**ASAH1 – Acid ceramidase, Macaca fascicularis**

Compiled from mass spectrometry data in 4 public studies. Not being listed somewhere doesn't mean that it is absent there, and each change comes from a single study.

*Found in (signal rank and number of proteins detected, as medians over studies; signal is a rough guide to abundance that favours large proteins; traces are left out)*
  cerebrospinal fluid; rank 220 of 640 (1 study)
  liver; rank 900 of 4300 (1 study)
  spinal cord; rank 1900 of 5200 (1 study)
  cerebral cortex; rank 3600 of 5300 (1 study)

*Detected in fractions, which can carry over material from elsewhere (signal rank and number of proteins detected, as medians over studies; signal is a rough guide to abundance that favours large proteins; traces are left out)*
  cerebral cortex, synaptosomes; rank 630 of 7900 (1 study)